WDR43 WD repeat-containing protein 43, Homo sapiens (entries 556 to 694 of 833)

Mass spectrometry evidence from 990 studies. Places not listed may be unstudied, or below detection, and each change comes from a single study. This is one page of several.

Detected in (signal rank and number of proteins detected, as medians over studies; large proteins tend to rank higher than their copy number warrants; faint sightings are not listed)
• thoracic aorta [no. 4000 of 6800 (1 study)]
• skin organoid epidermis [no. 4100 of 7100 (1 study)]
• microglia [no. 4200 of 7200 (1 study)]
• GSC456 glioblastoma stem cells [no. 4100 of 7000 (1 study)]
• mammary xenograft tumor (Homo sapiens with Mus musculus) [no. 4500 of 8100 (1 study)]
• cardiac organoids [no. 4100 of 6600 (1 study)]
• cultured adipocytes [no. 4000 of 6000 (1 study)]
• prefrontal cortex [no. 4800 of 8500 (1 study)]
• brain [no. 4200 of 6300 (1 study)]
• melanoma [no. 4600 of 7400 (2 studies, 4200 to 5000)]
• pancreatic neuroendocrine neoplasm [no. 4500 of 7000 (1 study)]
• kidney tubulointerstitium [no. 4700 of 6800 (1 study)]
• iPSC-derived dopaminergic neurons [no. 6000 of 8800 (1 study)]

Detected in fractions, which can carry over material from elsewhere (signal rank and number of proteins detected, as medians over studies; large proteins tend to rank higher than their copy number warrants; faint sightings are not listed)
• HCT116 cells, nucleoli [no. 29 of 970 (1 study)]
• HEK293 cells, chromatin [no. 180 of 4500 (1 study)]
• RPE1 cells, chromatin [no. 200 of 4600 (1 study)]
• Huh7 cells, nucleus [no. 220 of 4200 (1 study)]
• KBM-7 cells, chromatin [no. 280 of 3200 (1 study)]
• MDS-L cells, nucleus [no. 320 of 2400 (1 study)]
• HEK293 cells, Sarkosyl-soluble fraction [no. 400 of 3300 (1 study)]
• fibroblasts, nucleus (Homo sapiens with Murine respirovirus) [no. 570 of 6600 (1 study)]
• fibroblasts, nucleus [no. 580 of 6600 (1 study)]
• foreskin fibroblasts, nucleus [no. 480 of 4500 (1 study)]
• NCI-H358 tumoroids, extracellular matrix extract [no. 370 of 2500 (1 study)]
• iPSC-derived cardiac fibroblast matrix, decellularized extracellular matrix [no. 590 of 5700 (1 study)]
• U2OS cells, chromatin [no. 480 of 3600 (2 studies, 93 to 860)]
• H1299 cells, nuclear inclusions [no. 530 of 3300 (1 study)]
• HL-60 cells, nucleus [no. 340 of 1300 (1 study)]
• naive pluripotent stem cells, chromatin [no. 750 of 5600 (1 study)]
• HCT116 cells, nucleus [no. 600 of 3500 (3 studies, 150 to 800)]
• HEK293T cells, microsomes [no. 820 of 5600 (1 study)]
• U2OS cells, microtubule-enriched residue [no. 640 of 2800 (1 study)]
• HEK293F cells, nucleus [no. 890 of 5100 (1 study)]
• HAP1 cells, nucleus [no. 640 of 2400 (1 study)]
• U2OS cells, nucleus [no. 650 of 2300 (2 studies, 390 to 910)]
• SU-DHL-5 cells, chromatin [no. 790 of 3400 (1 study)]
• HEK293 cells, nucleoplasm [no. 790 of 3400 (1 study)]
• MDA-MB-231 cells, nucleus [no. 1000 of 4600 (1 study)]
• PNT2 cells, membranes [no. 880 of 3000 (1 study)]
• engineered vascular tissue, ECM-enriched extract (guanidine) [no. 1400 of 7800 (1 study)]
• LS1034 cells, culture medium [no. 1300 of 5700 (1 study)]
• PC-3 cells, membranes [no. 1200 of 4600 (1 study)]
• IMR-90 cells, insoluble fraction [no. 1600 of 7300 (1 study)]
• glioblastoma cells, mitochondria-associated membranes [no. 1900 of 7500 (1 study)]

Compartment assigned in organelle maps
• nucleus [U2OS cells, NCI-H1568 cells, NCI-H1975 cells, NCI-H2009 cells, NCI-H727 cells, Flp-In 293 cells, SGBS adipocytes, SGBS preadipocytes, iNeurons, CFBE41o- cells]

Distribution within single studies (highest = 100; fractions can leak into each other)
• pleura cancer cell lines 100, biliary tract cancer cell lines 88, liver cancer cell lines 75, esophagus cancer cell lines 74, down to autonomic ganglia cancer cell lines 48
• induced pluripotent stem cells 100, embryoid bodies 76, foreskin fibroblasts 50
• RKO cells 100, induced pluripotent stem cells 67, HT-29 cells 48
• embryonic stem cells 100, embryoid bodies 67, foreskin fibroblasts 56
• U-937 cells 100, SIG-M5 cells 81, PLB-985 cells 77, KG-1 cells 67, down to THP-1 cells 37
• KYSE-270 cells 100, SU.86.86 cells 95, TT cells 23, COR-L24 cells 17
• 2102Ep cells 100, embryonic stem cells 71, foreskin fibroblasts 15
• PNT2 cells membranes 100, SK-BR-3 cells membranes 71
• induced pluripotent stem cells 100, HUVEC 19, iPSC-derived endothelial cells 17
• HCT116 cells 100, U2OS cells 79, HEK293T cells 69, RPE1 cells 44
• HuH-6 cells 100, HepG2 cells 85, HLE cells 72, PLC/PRF/5 cells 70, down to SNU-387 cells 17
• Panc 10.05 cells 100, MIA PaCa-2 cells 79, SW1990 cells 79, PANC-1 cells 75, down to AsPC-1 cells 46
• Huh-6 cells 100, HepG2 cells 85, HLE cells 71, PLC/PRF/5 cells 70, down to SNU-387 cells 17
• ES-2 cells 100, NIH:OVCAR-3 cells 85, IGROV1 cells 81, A2780 cells 71, down to KURAMOCHI cells 38
• fractions of neural stem cells: nucleus 100, whole 11, cytosol 9
• fractions of HEK293T cells: REEP5-positive ER membrane vesicles 100, microsomes 95, whole 44
• fractions of MDA-MB-231 cells: small extracellular vesicles 100, large extracellular vesicles 56, blebbisomes 46, motile vesicles 24

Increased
• primary B cells isolated from human peripheral blood and cultured; EBV infection (2 days) vs uninfected: 1.8x (n=3)
• primary B cells isolated from human peripheral blood and cultured; EBV infection (4 days) vs uninfected: 1.8x (n=3)
• primary B cells isolated from human peripheral blood and cultured; EBV infection (7 days) vs uninfected: 1.7x (n=3)
• primary B cells isolated from human peripheral blood and cultured; EBV infection (14 days) vs uninfected: 1.5x (n=3)
• primary B cells isolated from human peripheral blood and cultured; EBV infection (28 days) vs uninfected: 1.3x (n=3)
• primary human brain microvascular endothelial cells; paraquat (100 µM, 24 h) vs untreated: 3.2x (n=3)
• human Caco-2 cells; TNFa-mix vs untreated: 1.6x (n=6)
• colon tissue from colorectal cancer patients; colorectal cancer tumor vs adjacent normal tissue: 3.5x (n=45)
• human colon cancer epithelial cells in culture; PCM554 vs control: 1.6x (n=3)
• colorectal adenocarcinoma tissue of colorectal cancer patients vs colonic mucosa of colorectal cancer patients; colorectal adenocarcinoma vs matched benign colonic mucosa: 3.1x (n=15)
• adipocytes differentiated in culture from stromal vascular fraction cells of human subcutaneous adipose tissue; rosiglitazone vs solvent control: 2.2x (n=7)
• laser-microdissected epithelial cells from human fallopian tube lesions and high-grade serous carcinoma; invasive carcinoma vs FOXJ1-negative epithelium: 2.1x (n=6)
• human HEK293T cells; MLN4924 vs DMSO in complete medium: 2x (n=4)
• human HEK293T cells; MG132 vs DMSO in cysteine-free medium: 1.8x (n=4)
• human HFF-1 foreskin fibroblasts; HCMV infection (48 h) vs mock, in wild-type cells: 1.7x (n=4)
• human HFF-1 foreskin fibroblasts; HCMV infection (72 h) vs mock, in wild-type cells: 1.9x (n=4)
• human HFF-1 foreskin fibroblasts; HCMV infection (72 h) vs mock, in ZAP knockout cells: 1.7x (n=4)
• human HMC3 microglial cells; narciclasine (24 h) vs DMSO: 1.6x (n=3)
• human Huh7 hepatoma cells; MERS-CoV infection (24 h) vs mock: 1.5x (n=3)
• human Huh7.5 hepatoma cells transduced with lentivirus; Zika virus infection vs mock, in empty-vector control cells: 1.9x (n=4)
• human induced pluripotent stem cells 201B7 vs human dermal fibroblasts HDF1388 in culture; iPSC 201B7 vs parental dermal fibroblasts: 4.9x (n=3)
• human Jurkat T cells; activation for 6 h vs unstimulated: 1.6x (n=3)
• NP-40-soluble proteins of human K562 cells; heat shock (2 h recovery) vs mock shock: 1.3x (n=3)
• formalin-fixed paraffin-embedded liver tissue from patients with hepatocellular carcinoma; lymphocyte-rich hepatocellular carcinoma vs adjacent normal tissue: 1.8x (n=13)
• lung tissue of non-small cell lung cancer patients; lung tumor vs normal tumor-adjacent tissue: 1.7x (n=25)
• human LX-2 hepatic stellate cell line lysates; TGF-β1 vs untreated: 1.7x (n=6)
• IL-2 expanded human MAIT cells isolated from blood and cultured; stimulation (anti-CD3/CD28, IL-12, IL-18, 18 h) vs IL-2 only: 2.2x (n=4)
• human MDA-MB-231 triple-negative breast cancer cells; radioresistant vs parental (radiosensitive): 1.9x (n=3)
• human primary myoblasts from quadriceps muscle; Zika virus Pf13 (48 h) vs mock-infected: quantified only in Pf13 48 h (n=3)
• laser-microdissected cells from formalin-fixed prostate tissue of a patient with signet ring cell carcinoma; signet ring carcinoma cells vs non-cancerous epithelial cells: 2.1x (n=3)
• human induced pluripotent stem cell-derived retinal pigment epithelium monolayers; 12 h after enzymatic dissociation vs undissociated monolayer: 1.6x (n=3)
• human induced pluripotent stem cell-derived retinal pigment epithelium monolayers; 48 h after enzymatic dissociation vs undissociated monolayer: 1.6x (n=3)
• in vitro differentiated human SGBS adipocytes; 10 µM TBBPA vs DMSO (8 days): 2.2x (n=4)
• chromatin fraction of human U2OS cells; H2O2 (60 min) vs untreated: 1.9x (n=4)
• human UM-Chor1 chordoma cells expressing Cas9; TBXT-inhibiting DARPin D4 vs control DARPin E3_5, both with non-targeting sgRNA: 1.6x (n=3)

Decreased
• human 22Rv1 prostate cancer cells vs human RWPE-1 benign prostate epithelial cells; 22Rv1 prostate cancer cells vs benign RWPE-1 cells, both in MEM: 1.5x (n=3)
• human A375 melanoma cells; vemurafenib (24 h) vs untreated: 1.5x (n=3)
• human A549 cells; PR8 wild-type influenza A virus infection vs mock: 1.5x (n=6)
• human ASC/TERT1 adipose-derived mesenchymal stem cells carrying an empty vector; osteogenic induction for 14 days vs growth medium (day 0), mock control cells: 1.7x (n=3)
• human ASC/TERT1 adipose-derived mesenchymal stem cells carrying a control shRNA vector; osteogenic induction for 14 days vs growth medium (day 0), control shRNA cells: 1.6x (n=3)
• chromatin fraction of human BLaER1 cells; 24 h after induction vs uninduced, both DMSO vehicle: 2.1x (n=3)
• human BT-549 breast cancer cells vs human MCF-10A breast epithelial cells; BT-549 triple-negative breast cancer cells vs non-tumorigenic MCF-10A cells: 1.7x (n=9)
• human cerebral organoids derived from stem cells; day 25 vs day 0 of differentiation: 1.8x (n=4)
• human cerebral organoids derived from stem cells; day 43 vs day 0 of differentiation: 2.4x (n=4)
• human cerebral organoids derived from stem cells; day 70 vs day 0 of differentiation: 2.9x (n=4)
• human cerebral organoids derived from stem cells; day 120 vs day 0 of differentiation: 3x (n=4)
• 10-week cortical organoids differentiated from human induced pluripotent stem cells vs human induced pluripotent stem cells (UCLiOO017-A-1 line); cortical organoids (IDMA medium) vs undifferentiated iPSCs: 4.2x (n=3)
• 10-week cortical organoids differentiated from human induced pluripotent stem cells vs human induced pluripotent stem cells (UCLiOO017-A-1 line); cortical organoids (BrainPhys medium) vs undifferentiated iPSCs: 5x (n=3)
• cultured human cells; STM METTL3 inhibitor vs DMSO: 1.8x (n=4)
• human Daoy medulloblastoma cells; LIN28B siRNA vs non-targeting control siRNA: 1.7x (n=3)
• human neural stem cells differentiated in culture for 14 days vs human neural stem cells in culture; 14 days of differentiation (PBS) vs undifferentiated: 2.1x (n=3)
• embryoid bodies differentiated from human hi12 iPSCs vs human hi12 induced pluripotent stem cells; embryoid bodies vs iPSCs: 1.3x (n=3)
• embryoid bodies differentiated from human H9 embryonic stem cells vs human H9 embryonic stem cells; embryoid body differentiation vs undifferentiated stem cells: 1.4x (n=3)
• embryoid bodies differentiated from human HS980 embryonic stem cells vs human HS980 embryonic stem cells; embryoid body differentiation vs undifferentiated stem cells: 1.5x (n=3)
• FACS-sorted erythroid cells from in vitro differentiation of human CD34+ hematopoietic stem and progenitor cells; polychromatophilic stage vs late basophilic stage: 1.7x (n=4)
• FACS-sorted erythroid cells from in vitro differentiation of human CD34+ hematopoietic stem and progenitor cells; orthochromatic stage vs polychromatophilic stage: 1.6x (n=4)
• human EW-7 Ewing sarcoma cells with doxycycline-inducible EWSR1-FLI1 shRNA; doxycycline-induced EWSR1-FLI1 knockdown vs untreated: 1.9x (n=3)
• human gingival fibroblasts cultured in vitro; HSV-1 infection 36 h vs 0 h: 1.6x (n=3)
• human gingival fibroblasts cultured in vitro; HSV-1 infection 48 h vs 0 h: 1.7x (n=3)
• human gingival fibroblasts cultured in vitro; HSV-1 infection 72 h vs 0 h: 1.8x (n=3)
• human HCC827 lung adenocarcinoma cells; gefitinib-resistant HCC827/GR vs parental HCC827: 1.8x (n=3)
• urea-soluble insoluble fraction of human HEK293 cells transfected with huntingtin exon 1 constructs; Httex1 72Q vs Httex1 16Q: 1.6x (n=3)
• human HEK293T cells; chronic heat stress 39 °C for 4 days vs 37 °C, Hsp90α knockout: 2.2x (n=3)
• human HEK293T cells; chronic heat stress 39 °C for 4 days vs 37 °C, Hsp90β knockout: 2.1x (n=3)
• human imBMEP-A immortalized bone marrow erythroid progenitor cells; day 7 vs day 0 of differentiation: 4.3x (n=8)
• proliferative early-passage human IMR90 lung fibroblasts; DMAG-17 (3 days) vs untreated: 2.1x (n=3)
• induced hepatocytes differentiated from human iPSCs in culture vs human induced pluripotent stem cells; induced hepatocytes vs iPSCs, both control: 3.5x (n=5)
• human hiPSC-derived Ngn2-induced neurons vs human hiPSCs; Ngn2-induced neurons (18 days) vs hiPSCs: 5.7x (n=2)
• H9 human embryonic stem cells differentiating into induced neurons by NGN2 induction; day 1 vs day 0 of neuronal differentiation: 1.8x (n=2)
• H9 human embryonic stem cells differentiating into induced neurons by NGN2 induction; day 2 vs day 0 of neuronal differentiation: 2.8x (n=2)
• H9 human embryonic stem cells differentiating into induced neurons by NGN2 induction; day 4 vs day 0 of neuronal differentiation: 3.2x (n=2)
• H9 human embryonic stem cells differentiating into induced neurons by NGN2 induction; day 6 vs day 0 of neuronal differentiation: 4.3x (n=2); this study has 3 more such comparisons
• human iPSC-derived cells carrying doxycycline-inducible NGN2, cultured feeder-free; day 7 of neuronal induction vs undifferentiated iPSCs: 3.6x (n=3)
• human iPSC-derived cells carrying doxycycline-inducible NGN2, cultured feeder-free; day 14 of neuronal induction vs undifferentiated iPSCs: 4.2x (n=3)
• human iPSC-derived cardiomyocytes; day 60 vs day 5 of maturation, wild type: 5.9x (n=3)
• human iPSC-derived cardiomyocytes; day 60 vs day 5 of maturation, cTnC D65A mutant: 11x (n=3)
• human iPSC-derived endothelial cells vs human induced pluripotent stem cells; iPSC-derived endothelial cells (day 21) vs undifferentiated iPSCs: 4.3x (n=3)